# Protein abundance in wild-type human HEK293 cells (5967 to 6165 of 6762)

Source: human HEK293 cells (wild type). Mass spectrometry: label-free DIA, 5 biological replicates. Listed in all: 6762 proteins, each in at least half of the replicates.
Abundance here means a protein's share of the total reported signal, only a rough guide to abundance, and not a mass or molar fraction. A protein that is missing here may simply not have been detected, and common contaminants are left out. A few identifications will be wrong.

| gene name | accession | description | amount (ppm) | seen in |
| --- | --- | --- | --- | --- |
| HSD17B11 | Q8NBQ5 | Estradiol 17-beta-dehydrogenase 11 | 10 | 5/5 |
| RAB3B | P20337 | Ras-related protein Rab-3B | 10 | 5/5 |
| ARHGEF16 | Q5VV41 | Rho guanine nucleotide exchange factor 16 | 10 | 5/5 |
| GSTCD | Q8NEC7 | Glutathione S-transferase C-terminal domain-containing protein | 10 | 5/5 |
| DCAF5 | Q96JK2 | DDB1- and CUL4-associated factor 5 | 10 | 5/5 |
| CHST14 | Q8NCH0 | Carbohydrate sulfotransferase 14 | 10 | 5/5 |
| VPS8 | Q8N3P4 | Vacuolar protein sorting-associated protein 8 homolog | 10 | 5/5 |
| KIAA0930 | Q6ICG6 | Uncharacterized protein KIAA0930 | 10 | 5/5 |
| PPP1R13B | Q96KQ4 | Apoptosis-stimulating of p53 protein 1 | 10 | 5/5 |
| BORCS8 | Q96FH0 | BLOC-1-related complex subunit 8 | 10 | 3/5 |
| DYNC2I1 | Q8WVS4 | Cytoplasmic dynein 2 intermediate chain 1 | 10 | 5/5 |
| CASKIN2 | Q8WXE0 | Caskin-2 | 10 | 5/5 |
| MIIP | Q5JXC2 | Migration and invasion-inhibitory protein | 10 | 5/5 |
| LGALSL | Q3ZCW2 | Galectin-related protein | 10 | 5/5 |
| SPG11 | Q96JI7 | Spatacsin | 10 | 5/5 |
| TTL | Q8NG68 | Tubulin--tyrosine ligase | 10 | 5/5 |
| MARVELD2 | Q8N4S9 | MARVEL domain-containing protein 2 | 10 | 5/5 |
| CAMSAP2 | Q08AD1 | Calmodulin-regulated spectrin-associated protein 2 | 10 | 5/5 |
| WDR20 | Q8TBZ3 | WD repeat-containing protein 20 | 10 | 5/5 |
| RLF | Q13129 | Zinc finger protein Rlf | 10 | 5/5 |
| SALL1 | Q9NSC2 | Sal-like protein 1 | 10 | 5/5 |
| ZBED1 | O96006 | E3 SUMO-protein ligase ZBED1 | 10 | 5/5 |
| TCF3 | P15923 | Transcription factor E2-alpha | 9.9 | 5/5 |
| F8A1 | P23610 | 40-kDa huntingtin-associated protein | 9.9 | 5/5 |
| RALGPS2 | Q86X27 | Ras-specific guanine nucleotide-releasing factor RalGPS2 | 9.9 | 5/5 |
| THAP4 | Q8WY91 | Peroxynitrite isomerase THAP4 | 9.9 | 5/5 |
| DMAC2L | Q99766 | ATP synthase subunit s, mitochondrial | 9.9 | 5/5 |
| MND1 | Q9BWT6 | Meiotic nuclear division protein 1 homolog | 9.9 | 4/5 |
| INPP5B | P32019 | Type II inositol 1,4,5-trisphosphate 5-phosphatase | 9.9 | 5/5 |
| RASSF2 | P50749 | Ras association domain-containing protein 2 | 9.9 | 3/5 |
| HOXB6 | P17509 | Homeobox protein Hox-B6 | 9.9 | 5/5 |
| ENGASE | Q8NFI3 | Cytosolic endo-beta-N-acetylglucosaminidase | 9.9 | 5/5 |
| PIAS3 | Q9Y6X2 | E3 SUMO-protein ligase PIAS3 | 9.9 | 5/5 |
| CTDSP1 | Q9GZU7 | Carboxy-terminal domain RNA polymerase II polypeptide A small phosphatase 1 | 9.9 | 5/5 |
| HECTD4 | Q9Y4D8 | Probable E3 ubiquitin-protein ligase HECTD4 | 9.9 | 5/5 |
| ROR2 | Q01974 | Tyrosine-protein kinase transmembrane receptor ROR2 | 9.8 | 5/5 |
| RAB28 | P51157 | Ras-related protein Rab-28 | 9.8 | 5/5 |
| FAM171A2 | A8MVW0 | Protein FAM171A2 | 9.8 | 5/5 |
| CACUL1 | Q86Y37 | CDK2-associated and cullin domain-containing protein 1 | 9.8 | 5/5 |
| NFIX | Q14938 | Nuclear factor 1 X-type | 9.8 | 5/5 |
| MCUR1 | Q96AQ8 | Mitochondrial calcium uniporter regulator 1 | 9.8 | 4/5 |
| ZBED4 | O75132 | Zinc finger BED domain-containing protein 4 | 9.8 | 5/5 |
| ATN1 | P54259 | Atrophin-1 | 9.7 | 5/5 |
| ARL6 | Q9H0F7 | ADP-ribosylation factor-like protein 6 | 9.7 | 5/5 |
| DENND1A | Q8TEH3 | DENN domain-containing protein 1A | 9.7 | 4/5 |
| FBXW8 | Q8N3Y1 | F-box/WD repeat-containing protein 8 | 9.7 | 5/5 |
| KIF1C | O43896 | Kinesin-like protein KIF1C | 9.7 | 5/5 |
| TCEAL5/TCEAL6/TCEAL3 | Q5H9L2 | Transcription elongation factor A protein-like 5 | 9.7 | 5/5 |
| NFX1 | Q12986 | Transcriptional repressor NF-X1 | 9.7 | 5/5 |
| USP30 | Q70CQ3 | Ubiquitin carboxyl-terminal hydrolase 30 | 9.7 | 5/5 |
| MAPKAPK3 | Q16644 | MAP kinase-activated protein kinase 3 | 9.7 | 5/5 |
| CCNYL1 | Q8N7R7 | Cyclin-Y-like protein 1 | 9.7 | 4/5 |
| L3HYPDH | Q96EM0 | Trans-3-hydroxy-L-proline dehydratase | 9.7 | 4/5 |
| MTG2 | Q9H4K7 | Mitochondrial ribosome-associated GTPase 2 | 9.7 | 5/5 |
| GTPBP6 | O43824 | Putative GTP-binding protein 6 | 9.7 | 5/5 |
| MAML1 | Q92585 | Mastermind-like protein 1 | 9.7 | 5/5 |
| CCDC127 | Q96BQ5 | Coiled-coil domain-containing protein 127 | 9.7 | 5/5 |
| DPF3 | Q92784 | Zinc finger protein DPF3 | 9.7 | 5/5 |
| IMPA2 | O14732 | Inositol monophosphatase 2 | 9.7 | 5/5 |
| ERICH5 | Q6P6B1 | Glutamate-rich protein 5 | 9.7 | 5/5 |
| EPC1 | Q9H2F5 | Enhancer of polycomb homolog 1 | 9.7 | 5/5 |
| MSL3 | Q8N5Y2 | MSL complex subunit 3 | 9.7 | 4/5 |
| JAG2 | Q9Y219 | Protein jagged-2 | 9.6 | 5/5 |
| FRMD8 | Q9BZ67 | FERM domain-containing protein 8 | 9.6 | 5/5 |
| PANK3 | Q9H999 | Pantothenate kinase 3 | 9.6 | 3/5 |
| BRD9 | Q9H8M2 | Bromodomain-containing protein 9 | 9.6 | 5/5 |
| CPT1A | P50416 | Carnitine O-palmitoyltransferase 1, liver isoform | 9.6 | 5/5 |
| SS18L1 | O75177 | Calcium-responsive transactivator | 9.6 | 5/5 |
| DGKH | Q86XP1 | Diacylglycerol kinase eta | 9.6 | 5/5 |
| NR2C1 | P13056 | Nuclear receptor subfamily 2 group C member 1 | 9.6 | 5/5 |
| EEF1AKMT4 | P0DPD7 | EEF1A lysine methyltransferase 4 | 9.6 | 5/5 |
| LMTK2 | Q8IWU2 | Serine/threonine-protein kinase LMTK2 | 9.6 | 5/5 |
| PRKCZ | Q05513 | Protein kinase C zeta type | 9.5 | 5/5 |
| TANGO6 | Q9C0B7 | Transport and Golgi organization protein 6 homolog | 9.5 | 5/5 |
| NCOA7 | Q8NI08 | Nuclear receptor coactivator 7 | 9.5 | 5/5 |
| C2CD2L | O14523 | Phospholipid transfer protein C2CD2L | 9.5 | 5/5 |
| TMEM237 | Q96Q45 | Transmembrane protein 237 | 9.5 | 5/5 |
| CEP44 | Q9C0F1 | Centrosomal protein of 44 kDa | 9.5 | 5/5 |
| CELSR2 | Q9HCU4 | Cadherin EGF LAG seven-pass G-type receptor 2 | 9.5 | 5/5 |
| BBS7 | Q8IWZ6 | BBSome complex member BBS7 | 9.5 | 5/5 |
| KLHDC3 | Q9BQ90 | Kelch domain-containing protein 3 | 9.5 | 5/5 |
| CNTROB | Q8N137 | Centrobin | 9.5 | 5/5 |
| KDM8 | Q8N371 | Bifunctional peptidase and arginyl-hydroxylase JMJD5 | 9.4 | 5/5 |
| CRYBG1 | Q9Y4K1 | Beta/gamma crystallin domain-containing protein 1 | 9.4 | 4/5 |
| ZNF511 | Q8NB15 | Zinc finger protein 511 | 9.4 | 5/5 |
| MAN2B2 | Q9Y2E5 | Epididymis-specific alpha-mannosidase | 9.4 | 4/5 |
| PPP1R12C | Q9BZL4 | Protein phosphatase 1 regulatory subunit 12C | 9.4 | 5/5 |
| TBL1X | O60907 | F-box-like/WD repeat-containing protein TBL1X | 9.4 | 5/5 |
| TMEM181 | Q9P2C4 | Transmembrane protein 181 | 9.4 | 5/5 |
| FAM3A | P98173 | Protein FAM3A | 9.4 | 5/5 |
| MBOAT2 | Q6ZWT7 | Membrane-bound glycerophospholipid O-acyltransferase 2 | 9.4 | 5/5 |
| GGA3 | Q9NZ52 | ADP-ribosylation factor-binding protein GGA3 | 9.4 | 5/5 |
| CASP6 | P55212 | Caspase-6 | 9.4 | 5/5 |
| ARMC9 | Q7Z3E5 | LisH domain-containing protein ARMC9 | 9.4 | 5/5 |
| GALNT1 | Q10472 | Polypeptide N-acetylgalactosaminyltransferase 1 | 9.4 | 5/5 |
| MMP15 | P51511 | Matrix metalloproteinase-15 | 9.4 | 5/5 |
| TATDN3 | Q17R31 | Deoxyribonuclease TATDN3 | 9.4 | 5/5 |
| ROR1 | Q01973 | Inactive tyrosine-protein kinase transmembrane receptor ROR1 | 9.4 | 5/5 |
| LAMA1 | P25391 | Laminin subunit alpha-1 | 9.4 | 5/5 |
| KIF1B | O60333 | Kinesin-like protein KIF1B | 9.4 | 5/5 |
| FGD4 | Q96M96 | FYVE, RhoGEF and PH domain-containing protein 4 | 9.3 | 5/5 |
| PLCL2 | Q9UPR0 | Inactive phospholipase C-like protein 2 | 9.3 | 5/5 |
| PYROXD1 | Q8WU10 | Pyridine nucleotide-disulfide oxidoreductase domain-containing protein 1 | 9.3 | 5/5 |
| GNG10 | P50151 | Guanine nucleotide-binding protein G(I)/G(S)/G(O) subunit gamma-10 | 9.3 | 5/5 |
| SOX2 | P48431 | Transcription factor SOX-2 | 9.3 | 5/5 |
| FGFR1 | P11362 | Fibroblast growth factor receptor 1 | 9.3 | 5/5 |
| WDR37 | Q9Y2I8 | WD repeat-containing protein 37 | 9.3 | 5/5 |
| NAXD | Q8IW45 | ATP-dependent (S)-NAD(P)H-hydrate dehydratase | 9.3 | 5/5 |
| REPIN1 | Q9BWE0 | DNA-binding protein REPIN1 | 9.3 | 5/5 |
| CRELD1 | Q96HD1 | Protein disulfide isomerase CRELD1 | 9.3 | 5/5 |
| PDPK1 | O15530 | 3-phosphoinositide-dependent protein kinase 1 | 9.3 | 5/5 |
| BRIP1 | Q9BX63 | Fanconi anemia group J protein | 9.3 | 5/5 |
| IMPACT | Q9P2X3 | Protein IMPACT | 9.3 | 5/5 |
| VPS26C | O14972 | Vacuolar protein sorting-associated protein 26C | 9.3 | 5/5 |
| GPR107 | Q5VW38 | Protein GPR107 | 9.3 | 5/5 |
| CBX4 | O00257 | E3 SUMO-protein ligase CBX4 | 9.3 | 5/5 |
| KLC3 | Q6P597 | Kinesin light chain 3 | 9.3 | 5/5 |
| SH3BP1 | Q9Y3L3 | SH3 domain-binding protein 1 | 9.3 | 5/5 |
| BECN1 | Q14457 | Beclin-1 | 9.2 | 5/5 |
| NADSYN1 | Q6IA69 | Glutamine-dependent NAD(+) synthetase | 9.2 | 5/5 |
| HMG20B | Q9P0W2 | SWI/SNF-related matrix-associated actin-dependent regulator of chromatin subfamily E member 1-related | 9.2 | 5/5 |
| ANKRD50 | Q9ULJ7 | Ankyrin repeat domain-containing protein 50 | 9.2 | 5/5 |
| PODXL2 | Q9NZ53 | Podocalyxin-like protein 2 | 9.2 | 5/5 |
| ANKRD16 | Q6P6B7 | Ankyrin repeat domain-containing protein 16 | 9.2 | 5/5 |
| TUB | P50607 | Tubby protein homolog | 9.2 | 5/5 |
| EHBP1 | Q8NDI1 | EH domain-binding protein 1 | 9.2 | 5/5 |
| USP1 | O94782 | Ubiquitin carboxyl-terminal hydrolase 1 | 9.2 | 5/5 |
| HMOX1 | P09601 | Heme oxygenase 1 | 9.2 | 4/5 |
| GALE | Q14376 | UDP-glucose 4-epimerase | 9.1 | 5/5 |
| UBTD2 | Q8WUN7 | Ubiquitin domain-containing protein 2 | 9.1 | 4/5 |
| CD109 | Q6YHK3 | CD109 antigen | 9.1 | 5/5 |
| ERBB2 | P04626 | Receptor tyrosine-protein kinase erbB-2 | 9.1 | 5/5 |
| NUDT15 | Q9NV35 | Nucleotide triphosphate diphosphatase NUDT15 | 9.1 | 5/5 |
| LRRC8B | Q6P9F7 | Volume-regulated anion channel subunit LRRC8B | 9.1 | 4/5 |
| NHLRC3 | Q5JS37 | NHL repeat-containing protein 3 | 9.1 | 5/5 |
| SLC35E1 | Q96K37 | Solute carrier family 35 member E1 | 9.1 | 5/5 |
| SETD1B | Q9UPS6 | Histone-lysine N-methyltransferase SETD1B | 9 | 5/5 |
| FAM120C | Q9NX05 | Constitutive coactivator of PPAR-gamma-like protein 2 | 9 | 4/5 |
| CUL9 | Q8IWT3 | Cullin-9 | 9 | 5/5 |
| ATP11A | P98196 | Phospholipid-transporting ATPase IH | 9 | 5/5 |
| ARFGEF3 | Q5TH69 | Brefeldin A-inhibited guanine nucleotide-exchange protein 3 | 9 | 5/5 |
| MAST4 | O15021 | Microtubule-associated serine/threonine-protein kinase 4 | 9 | 5/5 |
| OGFOD3 | Q6PK18 | 2-oxoglutarate and iron-dependent oxygenase domain-containing protein 3 | 9 | 5/5 |
| BBS4 | Q96RK4 | BBSome complex member BBS4 | 9 | 5/5 |
| RWDD2B | P57060 | RWD domain-containing protein 2B | 8.9 | 5/5 |
| RSPRY1 | Q96DX4 | RING finger and SPRY domain-containing protein 1 | 8.9 | 5/5 |
| EPHB2 | P29323 | Ephrin type-B receptor 2 | 8.9 | 5/5 |
| PLEKHA3 | Q9HB20 | Pleckstrin homology domain-containing family A member 3 | 8.9 | 5/5 |
| HUS1 | O60921 | Checkpoint protein HUS1 | 8.9 | 5/5 |
| ZDHHC6 | Q9H6R6 | Palmitoyltransferase ZDHHC6 | 8.9 | 5/5 |
| PLA2G4A | P47712 | Cytosolic phospholipase A2 | 8.9 | 5/5 |
| ZNF385A | Q96PM9 | Zinc finger protein 385A | 8.9 | 5/5 |
| HEXIM2 | Q96MH2 | Protein HEXIM2 | 8.9 | 5/5 |
| CABLES1 | Q8TDN4 | CDK5 and ABL1 enzyme substrate 1 | 8.9 | 4/5 |
| GMEB1 | Q9Y692 | Glucocorticoid modulatory element-binding protein 1 | 8.9 | 5/5 |
| CHDH | Q8NE62 | Choline dehydrogenase, mitochondrial | 8.8 | 5/5 |
| BCAP29 | Q9UHQ4 | B-cell receptor-associated protein 29 | 8.8 | 5/5 |
| CCNDBP1 | O95273 | Cyclin-D1-binding protein 1 | 8.8 | 5/5 |
| TYK2 | P29597 | Non-receptor tyrosine-protein kinase TYK2 | 8.8 | 5/5 |
| STMN3 | Q9NZ72 | Stathmin-3 | 8.8 | 5/5 |
| TRAPPC6B | Q86SZ2 | Trafficking protein particle complex subunit 6B | 8.8 | 5/5 |
| KANSL2 | Q9H9L4 | KAT8 regulatory NSL complex subunit 2 | 8.8 | 5/5 |
| C2orf69 | Q8N8R5 | Mitochondrial protein C2orf69 | 8.8 | 5/5 |
| MANBA | O00462 | Beta-mannosidase | 8.8 | 4/5 |
| SCAP | Q12770 | Sterol regulatory element-binding protein cleavage-activating protein | 8.7 | 5/5 |
| TTC33 | Q6PID6 | Tetratricopeptide repeat protein 33 | 8.7 | 5/5 |
| IP6K1 | Q92551 | Inositol hexakisphosphate kinase 1 | 8.7 | 5/5 |
| GRIP1 | Q9Y3R0 | Glutamate receptor-interacting protein 1 | 8.7 | 5/5 |
| TSPAN14 | Q8NG11 | Tetraspanin-14 | 8.7 | 5/5 |
| CPEB4 | Q17RY0 | Cytoplasmic polyadenylation element-binding protein 4 | 8.7 | 5/5 |
| ENOSF1 | Q7L5Y1 | Mitochondrial enolase superfamily member 1 | 8.7 | 3/5 |
| ATXN3 | P54252 | Ataxin-3 | 8.7 | 5/5 |
| ZHX3 | Q9H4I2 | Zinc fingers and homeoboxes protein 3 | 8.7 | 4/5 |
| KSR1 | Q8IVT5 | Kinase suppressor of Ras 1 | 8.7 | 5/5 |
| CNNM4 | Q6P4Q7 | Metal transporter CNNM4 | 8.7 | 5/5 |
| FMN2 | Q9NZ56 | Formin-2 | 8.7 | 5/5 |
| ZNF691 | Q5VV52 | Zinc finger protein 691 | 8.7 | 5/5 |
| TDRD7 | Q8NHU6 | Tudor domain-containing protein 7 | 8.7 | 5/5 |
| LRP11 | Q86VZ4 | Low-density lipoprotein receptor-related protein 11 | 8.7 | 4/5 |
| AP4B1 | Q9Y6B7 | AP-4 complex subunit beta-1 | 8.6 | 5/5 |
| RWDD1 | Q9H446 | RWD domain-containing protein 1 | 8.6 | 5/5 |
| MMACHC | Q9Y4U1 | Cyanocobalamin reductase / alkylcobalamin dealkylase | 8.6 | 5/5 |
| ERCC6 | Q03468 | DNA excision repair protein ERCC-6 | 8.6 | 5/5 |
| ALKBH3 | Q96Q83 | Alpha-ketoglutarate-dependent dioxygenase alkB homolog 3 | 8.6 | 5/5 |
| ASB3 | Q9Y575 | Ankyrin repeat and SOCS box protein 3 | 8.6 | 5/5 |
| IFT46 | Q9NQC8 | Intraflagellar transport protein 46 homolog | 8.5 | 5/5 |
| NIN | Q8N4C6 | Ninein | 8.5 | 4/5 |
| ASF1A | Q9Y294 | Histone chaperone ASF1A | 8.5 | 5/5 |
| IREB2 | P48200 | Iron-responsive element-binding protein 2 | 8.5 | 5/5 |
| RMC1 | Q96DM3 | Regulator of MON1-CCZ1 complex | 8.5 | 5/5 |
| CDK17 | Q00537 | Cyclin-dependent kinase 17 | 8.5 | 5/5 |
| IFT122 | Q9HBG6 | Intraflagellar transport protein 122 homolog | 8.5 | 5/5 |
| DDX11 | Q96FC9 | ATP-dependent DNA helicase DDX11 | 8.5 | 3/5 |
| FGFR1OP2 | Q9NVK5 | FGFR1 oncogene partner 2 | 8.5 | 5/5 |
| MBIP | Q9NS73 | MAP3K12-binding inhibitory protein 1 | 8.4 | 5/5 |
| TCF12 | Q99081 | Transcription factor 12 | 8.4 | 5/5 |
| ZNF507 | Q8TCN5 | Zinc finger protein 507 | 8.4 | 5/5 |
| MAP2K5 | Q13163 | Dual specificity mitogen-activated protein kinase kinase 5 | 8.4 | 5/5 |
| PMM1 | Q92871 | Phosphomannomutase 1 | 8.4 | 5/5 |